Proteome of wild-type Plasmodium falciparum 3D7 parasites grown in human red blood cells (rows 1–259 of 4144)

Wild-type Plasmodium falciparum 3D7 parasites were cultured in human red blood cells, and whole infected-cell pellets were digested and analysed by mass spectrometry. These samples are the reference line for a study of the GID/CTLH E3 ubiquitin ligase complex in the parasite's sexual (gametocyte) development. Peptides were matched only against parasite proteins, so host red-cell proteins such as haemoglobin do not appear.

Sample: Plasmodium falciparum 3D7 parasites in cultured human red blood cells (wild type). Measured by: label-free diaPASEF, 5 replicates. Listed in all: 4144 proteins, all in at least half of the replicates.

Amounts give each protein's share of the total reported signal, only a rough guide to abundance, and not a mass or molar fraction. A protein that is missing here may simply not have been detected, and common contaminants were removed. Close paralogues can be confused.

rank,gene,protein id,protein name,share (ppm)
1,PF3D7_1302100,Q8IEU2,Gamete antigen 27/25,16000
2,PF10_0084,Q7KQL5,Tubulin beta chain,13000
3,PF3D7_1222300,Q8I0V4,"Endoplasmin, putative",10000
4,PF3D7_0818900,Q8IB24,Heat shock protein 70,9600
5,PF3D7_1462800,Q8IKK7,Glyceraldehyde-3-phosphate dehydrogenase,9400
6,OAT,Q6LFH8,Ornithine aminotransferase,9300
7,14-3-3I,C0H4V6,14-3-3 protein I,8600
8,ENO,Q8IJN7,Enolase,8500
9,PF3D7_0708400,Q8IC05,Heat shock protein 90,8000
10,ALBA1,Q8IAX8,DNA/RNA-binding protein ALBA1,7800
11,PF3D7_0919000,Q8I2W3,Nucleosome assembly protein,7200
12,PF3D7_1357000,Q8I0P6,Elongation factor 1-alpha,7100
13,PF3D7_1324900,Q76NM3,L-lactate dehydrogenase,7000
14,PMT,Q8IDQ9,Phosphoethanolamine N-methyltransferase,5200
15,PF3D7_1105000,Q8IIV2,Histone H4,5000
16,PF3D7_1352500,Q8IDH5,"Thioredoxin-related protein, putative",4700
17,PF3D7_0714000,Q8IBV7,Histone H2B,4500
18,PF3D7_0827900,C0H4Y6,Protein disulfide-isomerase,4500
19,PF3D7_1105100,Q8IIV1,Histone H2B,4300
20,PF3D7_0422300,Q8IFP3,Tubulin alpha chain,4200
21,ACT1,Q8I4X0,Actin-1,4200
22,PF3D7_1338300,A0A5K1K967,"Elongation factor 1-gamma, putative",3900
23,Pfs16,Q6ZMA7,Parasitophorous vacuole membrane protein S16,3600
24,PF3D7_0320900,O97320,Histone H2A,3400
25,PF3D7_0626800,C6KTA4,Pyruvate kinase,3400
26,PF3D7_1468700,Q8IKF0,Eukaryotic initiation factor 4A,3300
27,PF3D7_0813300,C0H4U4,NPL domain-containing protein,3300
28,PF3D7_0322000,Q76NN7,Peptidyl-prolyl cis-trans isomerase,3300
29,TPI,Q7KQM0,Triosephosphate isomerase,3200
30,PF3D7_1117700,Q7KQK6,GTP-binding nuclear protein,3100
31,PF3D7_1237700,Q8I546,DUF4149 domain-containing protein,3100
32,FBPA,Q7KQL9,Fructose-bisphosphate aldolase,3100
33,PF3D7_1203700,Q8I608,Nucleosome assembly protein,2700
34,TRX1,Q7KQL8,Thioredoxin 1,2500
35,ARF1,Q7KQL3,ADP-ribosylation factor 1,2400
36,PF3D7_1104400,Q8IIV8,Thioredoxin-like mero protein,2400
37,ALBA3,Q8IJX8,Endonuclease ALBA3,2400
38,PF3D7_0209800,Q9TY94,ATP-dependent RNA helicase UAP56,2300
39,PF3D7_0925900,Q8I2Q0,"Parasitophorous vacuolar protein 5, putative",2300
40,ALBA4,A0A5K1K8Y8,DNA/RNA-binding protein ALBA4,2300
41,PF3D7_1226300,Q8I5F4,"Haloacid dehalogenase-like hydrolase, putative",2200
42,pdx1,C6KT50,Pyridoxal 5'-phosphate synthase subunit Pdx1,2200
43,M1AAP,O96935,Aminopeptidase N,2100
44,PF14_0257,Q8ILI6,Acidic leucine-rich nuclear phosphoprotein 32-related protein,2100
45,PF3D7_1327300,A0A5K1K8E0,Uncharacterized protein,2100
46,PF3D7_1451100,Q8IKW5,Elongation factor 2,2100
47,PF3D7_0627500,C6KTB1,Protein DJ-1,2100
48,SODB,Q8IAY6,Superoxide dismutase [Fe],2100
49,PF3D7_1229500,Q8I5C4,T-complex protein 1 subunit gamma,2000
50,PF3D7_1120100,Q8IIG6,Phosphoglycerate mutase,1900
51,PGK,P27362,Phosphoglycerate kinase,1900
52,PF3D7_0917900,Q8I2X4,Heat shock protein 70,1900
53,PF3D7_1365900,Q8ID50,Ubiquitin,1900
54,PF3D7_0922200,Q7K6A4,S-adenosylmethionine synthase,1900
55,PF3D7_1347700,Q8IDM2,CTP:phosphoethanolamine cytidylyltransferase,1900
56,PF3D7_1473200,Q8IKA6,"DnaJ protein, putative",1800
57,PF3D7_1408600,Q8IM10,40S ribosomal protein S8,1800
58,PF3D7_1325200,Q8IE66,L-lactate dehydrogenase,1800
59,PF3D7_0812400,Q8IAW0,Importin subunit alpha,1800
60,PMIV,Q8IM16,Plasmepsin IV,1800
61,PF3D7_0617800,C6KT18,Histone H2A,1700
62,PF3D7_1430800,Q8ILF6,PhIL1 interacting protein PIP3,1700
63,PF3D7_0619400,C6KT34,"Cell division cycle protein 48 homologue, putative",1700
64,PF3D7_1416500,Q8ILT0,Glutamate dehydrogenase,1700
65,PF3D7_1437900,Q8IL88,"HSP40, subfamily A",1700
66,PF3D7_1012400,Q8IJS1,Hypoxanthine phosphoribosyltransferase,1700
67,PMIII,Q8IM15,Plasmepsin III,1700
68,PF3D7_1409800,Q8ILZ7,"CUGBP Elav-like family member 2, putative",1700
69,PF3D7_1370300,C0H5L9,Membrane associated histidine-rich protein 1,1600
70,PF45/48,Q8I6T1,Gametocyte surface protein P45/48,1600
71,PF3D7_0520000,Q8I3R0,"40S ribosomal protein S9, putative",1600
72,PF3D7_1037300,Q8IJ34,ADP/ATP translocase,1600
73,AQP,Q8II36,Aquaglyceroporin,1600
74,PF3D7_0813900,Q8IAX5,"40S ribosomal protein S16, putative",1600
75,PF3D7_1134000,Q8II24,Heat shock protein 70,1600
76,SHMT,Q8I566,Serine hydroxymethyltransferase,1600
77,GAP50,Q8I2X3,Glideosome-associated protein 50,1600
78,PF3D7_1317800,C0H5C2,40S ribosomal protein S19,1600
79,PF3D7_1431100,Q8ILF4,PhIL1 interacting protein PIP2,1500
80,PF3D7_0608700,C6KST5,T-complex protein 1 subunit zeta,1500
81,PF3D7_0416800,Q8I1S0,Small GTP-binding protein sar1,1500
82,PF3D7_1432100,Q8ILE3,"Voltage-dependent anion-selective channel protein, putative",1500
83,PF3D7_1461300,Q8IKL9,"40S ribosomal protein S28e, putative",1500
84,PF3D7_1366500,Q8ID43,Nucleoside diphosphate kinase,1500
85,PF3D7_1410400,Q8ILZ1,Rhoptry-associated protein 1,1500
86,PF3D7_1453700,Q8IKU1,HSP90 co-chaperone p23,1500
87,PF3D7_0419600,Q76NN6,"Ran-specific GTPase-activating protein 1, putative",1500
88,PF3D7_1323100,Q8IE85,"60S ribosomal protein L6, putative",1500
89,PF3D7_1428300,Q8ILI2,"Proliferation-associated protein 2g4, putative",1400
90,PF3D7_0604500,C6KSP3,GYF domain-containing protein,1400
91,PF3D7_1006800,Q8IJX3,"Single-strand telomeric DNA-binding protein GBP2, putative",1400
92,PF3D7_1414300,Q8ILV2,"60S ribosomal protein L10, putative",1400
93,PF3D7_1010300,Q8IJU2,"Succinate dehydrogenase subunit 4, putative",1400
94,PF3D7_1465900,Q8IKH8,40S ribosomal protein S3,1400
95,PF3D7_1211400,Q7KQK3,Heat shock protein DNAJ homologue Pfj4,1400
96,PFS230,P68874,Gametocyte surface protein P230,1300
97,PF3D7_1130200,Q8II61,60S acidic ribosomal protein P0,1300
98,PF3D7_1126200,Q8IIA2,"40S ribosomal protein S18, putative",1300
99,PF3D7_1105400,Q8IIU8,40S ribosomal protein S4,1300
100,PF3D7_1142600,Q8IHT9,"60S ribosomal protein L35ae, putative",1300
101,PF3D7_0501600,Q8I484,Rhoptry-associated protein 2,1300
102,M18AAP,Q8I2J3,Aspartyl aminopeptidase,1300
103,PF3D7_1015600,Q8IJN9,Heat shock protein 60,1300
104,RhopH2,C0H571,High molecular weight rhoptry protein 2,1300
105,PF3D7_1338200,A0A5K1K8V8,"60S ribosomal protein L6, putative",1300
106,PF3D7_1353900,Q8IDG2,Proteasome subunit alpha type,1300
107,PF3D7_0807300,Q7K6B0,Ras-related protein Rab-18,1300
108,ADA,Q8IJA9,Adenosine deaminase,1300
109,PF3D7_1011800,Q8IJS7,PRE-binding protein,1300
110,PCNA1,P61074,Proliferating cell nuclear antigen 1,1300
111,PF3D7_1471100,Q8IKC8,Exported protein 2,1300
112,PF3D7_0424600,Q8IFM0,PRESAN domain-containing protein,1300
113,ERC,Q8IIR7,Endoplasmic reticulum-resident calcium binding protein,1300
114,PF3D7_1472900,Q8IKA9,Dihydroorotase,1300
115,PF3D7_1223100,Q7KQK0,cAMP-dependent protein kinase regulatory subunit,1300
116,PF3D7_1248900,Q8I4U5,"26S protease regulatory subunit 8, putative",1300
117,PF3D7_1438900,Q8IL80,Thioredoxin peroxidase 1,1300
118,PF3D7_0826700,Q8IBA0,Receptor for activated c kinase,1200
119,ACT2,Q8ILW9,Actin-2,1200
120,PF3D7_1129100,Q8II72,Parasitophorous vacuolar protein 1,1200
121,PF3D7_0935900,Q8I2G1,Ring-exported protein 1,1200
122,PF3D7_1342000,Q8IDR9,40S ribosomal protein S6,1200
123,PF3D7_1304500,Q8IES0,"Small heat shock protein, putative",1200
124,PF3D7_1447000,Q8IL02,40S ribosomal protein S5,1200
125,INO1,Q8I3Y8,Inositol-3-phosphate synthase 1,1200
126,PF3D7_0617900,C6KT19,Histone H3,1200
127,PMI,Q7KQM4,Plasmepsin I,1200
128,PF3D7_1456800,Q8IKR1,H(+)-exporting diphosphatase,1200
129,PF3D7_1414000,Q8ILV5,"26S proteasome regulatory subunit RPN13, putative",1200
130,PF3D7_1232100,Q8I0V3,60 kDa chaperonin,1200
131,PF3D7_1235700,Q8I0V2,ATP synthase subunit beta,1200
132,PF3D7_0306300,Q9NLB2,Glutaredoxin,1200
133,LAP,Q8IL11,Leucine aminopeptidase,1200
134,PF3D7_1229400,Q8I5C5,Macrophage migration inhibitory factor,1200
135,PF3D7_1021600,Q8IJI7,2-deoxy-D-ribose 5-phosphate aldolase,1200
136,PFE0165w,Q8I467,Cofilin/actin-depolymerizing factor homolog 1,1100
137,PF3D7_0307200,O97250,"60S ribosomal protein L7, putative",1100
138,PF3D7_0500800,Q8I492,Mature parasite-infected erythrocyte surface antigen,1100
139,PF3D7_0516900,Q8I3T9,60S ribosomal protein L2,1100
140,PF3D7_0507100,Q8I431,60S ribosomal protein L4,1100
141,PF3D7_0610800,C6KSV3,Transketolase,1100
142,PF3D7_0708800,Q8IC01,Heat shock protein 110,1100
143,PF3D7_0306900,O97248,"40S ribosomal protein S23, putative",1100
144,PF3D7_1034900,Q8IJ60,Methionine--tRNA ligase,1100
145,PF3D7_0821200,Q8IB46,Uncharacterized protein,1100
146,PF3D7_1115600,Q8IIK8,Peptidyl-prolyl cis-trans isomerase,1100
147,PF3D7_1357800,C0H5I7,T-complex protein 1 subunit delta,1100
148,PF3D7_0202000,Q9TY99,Knob-associated histidine-rich protein,1100
149,PF3D7_0201900,O96124,Erythrocyte membrane protein 3,1100
150,PF3D7_0320300,O97282,CCT-epsilon,1100
151,PF3D7_1320800,Q8IEA6,Dihydrolipoyllysine-residue succinyltransferase,1100
152,PF3D7_0913200,Q8I320,Elongation factor 1-beta,1100
153,PF3D7_1113400,Q8IIM8,"Ubiquitin domain-containing protein DSK2, putative",1100
154,HT1,Q7KWJ5,Hexose transporter 1,1100
155,RhopH3,Q8I395,High molecular weight rhoptry protein 3,1100
156,PF3D7_0722400,Q8IBM9,Obg-like ATPase 1,1100
157,PF3D7_0719700,Q8IBQ5,"40S ribosomal protein S10, putative",1000
158,GMPS,Q8IJR9,GMP synthase [glutamine-hydrolyzing],1000
159,PF3D7_0912400,Q8I328,"Alkaline phosphatase, putative",1000
160,PF3D7_0320800,O97285,ATP-dependent RNA helicase DDX6,1000
161,PF3D7_1309100,Q8IEM3,"60S ribosomal protein L24, putative",1000
162,PF3D7_1351400,Q8IDI5,"60S ribosomal protein L17, putative",1000
163,PF3D7_1103700,Q8IIW5,Casein kinase II subunit beta,1000
164,PF3D7_1424100,Q8ILL3,"60S ribosomal protein L5, putative",1000
165,PF3D7_0316800,O77395,"40S ribosomal protein S15A, putative",1000
166,PF3D7_1134100,Q8II23,Protein disulfide isomerase,1000
167,PF3D7_1325100,Q8IE67,Phosphoribosylpyrophosphate synthetase,1000
168,PF3D7_0523000,Q7K6A5,Multidrug resistance protein 1,1000
169,PF3D7_1320600,Q76NM4,Ras-related protein Rab-11A,1000
170,PF3D7_0821700,Q8IB51,"60S ribosomal protein L22, putative",990
171,PF3D7_1242700,Q8I502,"40S ribosomal protein S17, putative",990
172,PF3D7_1116800,Q8IIJ8,Heat shock protein 101,980
173,Pfn,Q8I2J4,Profilin,980
174,PF3D7_0807800,Q8IAR6,"26S proteasome regulatory subunit RPN10, putative",970
175,PF3D7_0217100,O96252,ATP synthase subunit alpha,970
176,PF3D7_0517300,Q8I3T5,Serine/arginine-rich splicing factor 1,970
177,PF3D7_0110700,Q8I238,"Chromatin assembly factor 1 protein WD40 domain, putative",970
178,PF3D7_0513600,Q8I0W8,"Deoxyribodipyrimidine photo-lyase, putative",970
179,PF3D7_0915400,Q8I2Z8,Probable ATP-dependent 6-phosphofructokinase,960
180,PF3D7_0627700,C6KTB3,Transportin,960
181,PF3D7_1349200,Q8IDK7,Glutamyl-tRNA synthetase,960
182,PF3D7_0810800,Q8IAU3,"6-hydroxymethyl-7,8-dihydropterin pyrophosphokinase",950
183,PF3D7_1216500,Q8I5P2,Male development gene 1,950
184,PF3D7_0316600,O77389,Formate-nitrite transporter,950
185,PF3D7_1416900,Q8ILS7,"Prefoldin subunit 2, putative",950
186,PF3D7_0505900,C0H4C7,"Mediator of RNA polymerase II transcription subunit 11, putative",940
187,PF3D7_0501200,Q8I488,Parasite-infected erythrocyte surface protein,940
188,MSP1,Q8I0U8,Merozoite surface protein 1,940
189,PF3D7_1474800,Q8IK90,"Proteasome subunit alpha type-1, putative",940
190,PF3D7_0721700,Q8IBN4,"Secreted ookinete protein, putative",940
191,PF3D7_1145400,Q8IHR4,Dynamin-like protein,940
192,PF3D7_0512600,A0A5K1K8H7,Ras-related protein Rab-1B,940
193,PF3D7_1108400,Q8IIR9,"Casein kinase 2, alpha subunit",940
194,PF3D7_0415900,C0H4A6,Ribosomal protein L15,940
195,PF3D7_0817900,Q8IB14,High mobility group protein B2,930
196,PF3D7_1230400,Q8I5B6,ATP-dependent protease subunit ClpQ,930
197,PF3D7_0527500,Q8I3J0,Hsc70-interacting protein,930
198,PF3D7_0406100,Q6ZMA8,Vacuolar proton pump subunit B,920
199,PF3D7_0608500,C6KST3,"Proteasome subunit alpha type-2, putative",920
200,PF3D7_0413600,Q8I1V1,"26S protease regulatory subunit 6B, putative",920
201,PF3D7_1129000,Q8II73,Spermidine synthase,910
202,PF3D7_0524000,Q8I3M5,Karyopherin beta,910
203,PF3D7_1460700,Q8IKM5,60S ribosomal protein L27,910
204,APP,A0A144A2H0,Aminopeptidase P,910
205,PF3D7_1466800,Q8IKG9,NOC3p domain-containing protein,910
206,AK1,Q8IJV6,Adenylate kinase 1,900
207,PF3D7_0517400,Q8I3T4,FACT complex subunit,900
208,PF3D7_0219600,O96271,Replication factor C subunit 1,900
209,PF3D7_0306800,O97247,CCT-beta,900
210,PF3D7_1238100,Q8I542,Calcyclin-binding protein,900
211,TMK,Q8I4S1,Thymidylate kinase,900
212,PF3D7_0504600,Q8I0X1,"2-oxoisovalerate dehydrogenase subunit beta, mitochondrial, putative",900
213,RPS2,Q8IJD4,Small ribosomal subunit protein uS2,890
214,PF3D7_1132200,Q8II43,CCT-alpha,890
215,PMII,Q8I6V3,Plasmepsin II,890
216,PF3D7_1346100,Q8IDN6,Protein transport protein SEC61 subunit alpha,890
217,PF3D7_1412300,Q8ILX1,"Nuclear transport factor 2, putative",890
218,vapA,Q76NM6,V-type proton ATPase catalytic subunit A,880
219,PF3D7_1215300,Q8I5Q3,10 kDa chaperonin,880
220,PF3D7_1434800,Q8ILB6,"Mitochondrial acidic protein MAM33, putative",880
221,PF3D7_1016900,Q8IJM9,Early transcribed membrane protein 10.3,880
222,FLN,Q76NL8,Falcilysin,880
223,PF3D7_0214000,O96220,T-complex protein 1 subunit theta,870
224,RPS3A,O97313,Small ribosomal subunit protein eS1,870
225,PF3D7_0422400,Q8IFP2,40S ribosomal protein S19,870
226,PF3D7_1341200,Q8IDS6,60S ribosomal protein L18a,870
227,PF3D7_0202500,O96128,Early transcribed membrane protein 2,870
228,PF3D7_1353200,Q8IDG8,Membrane associated histidine-rich protein 2,870
229,PF3D7_1224300,Q8I5H4,Polyadenylate-binding protein,870
230,HOP,Q8ILC1,Hsp70-Hsp90 organising protein,870
231,PF3D7_1008400,Q8IJW0,"26S protease regulatory subunit 4, putative",860
232,PF3D7_0810600,Q8IAU1,"ATP-dependent RNA helicase DBP1, putative",860
233,PF3D7_0423500,Q8IFN1,Glideosome associated protein with multiple membrane spans 2,850
234,PF3D7_0610400,C6KSV0,Histone H3,850
235,PF3D7_1302800,Q8IET7,40S ribosomal protein S7,840
236,PF3D7_1473700,Q8IKA0,"Nucleoporin NUP116/NSP116, putative",840
237,PF3D7_0831300,C0H4Z6,Plasmodium RESA N-terminal domain-containing protein,830
238,PF3D7_1125600,C6S3G9,Uncharacterized protein,830
239,PF3D7_0923900,Q8I2R8,"Polyadenylate-binding protein 2, putative",820
240,PF3D7_0933600,Q8I2I2,"Mitochondrial-processing peptidase subunit beta, putative",820
241,PF3D7_0629200,C6KTC7,"DnaJ protein, putative",820
242,PF3D7_1436000,Q8ILA4,Glucose-6-phosphate isomerase,820
243,PF3D7_1421200,Q8ILN8,40S ribosomal protein S25,820
244,PF3D7_0532100,A0A5K1K7X4,Early transcribed membrane protein 5,820
245,PF3D7_1004000,Q8IJZ7,"60S ribosomal protein L13, putative",810
246,PF3D7_1204300,Q8I603,Eukaryotic translation initiation factor 5A,810
247,PF3D7_1403900,Q8IM55,"Serine/threonine protein phosphatase CPPED1, putative",810
248,PF3D7_0516200,A0A5K1K925,40S ribosomal protein S11,810
249,PF3D7_1124700,Q8IIB6,GrpE protein homolog,810
250,PF3D7_1333000,Q8IDZ8,20 kDa chaperonin,810
251,PF3D7_1439800,Q8IL71,"Vesicle-associated membrane protein, putative",800
252,PF3D7_1103100,Q8IIX0,"60S acidic ribosomal protein P1, putative",800
253,PF3D7_0628300.1,C6KTB9,"Choline/ethanolaminephosphotransferase, putative",800
254,PF3D7_1012300,Q8IJS2,"Cytochrome b-c1 complex subunit 7, putative",790
255,PF3D7_0814000,Q8IAX6,60S ribosomal protein L13,790
256,PF3D7_1242800,Q8I501,Rab GDP dissociation inhibitor,790
257,PF3D7_1409300,Q8IM03,"DNA damage-inducible protein 1, putative",790
258,PF3D7_1345700,Q8I6T2,Isocitrate dehydrogenase,780
259,PF3D7_1011000,Q8IJT5,Inner membrane complex sub-compartment protein 1,780

Besides glycolytic enzymes, chaperones, tubulin and histones, the most abundant proteins include gamete antigen 27/25 and the parasitophorous vacuole membrane protein Pfs16. Both are early gametocyte markers, which indicates the culture contains developing sexual stages.